## CL 16:0_18:1_16:0_18:1

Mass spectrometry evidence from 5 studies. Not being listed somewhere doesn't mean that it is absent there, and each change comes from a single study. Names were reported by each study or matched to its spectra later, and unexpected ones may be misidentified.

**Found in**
A549 cells (Homo sapiens)	1 study
A549 cells (Homo sapiens with Rickettsia parkeri)	1 study
MIA PaCa-2 cells (Homo sapiens)	1 study
adrenal gland (Mus musculus)	1 study
brown adipose tissue (Mus musculus)	1 study
kidney (Mus musculus)	1 study
small intestine (Mus musculus)	1 study
retina (Mus musculus)	1 study
heart (Mus musculus)	1 study

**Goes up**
Fads2 knockout vs wild type [brown adipose tissue of 8-10 week old male C57BL/6J mice]: 3.3-fold (n=3)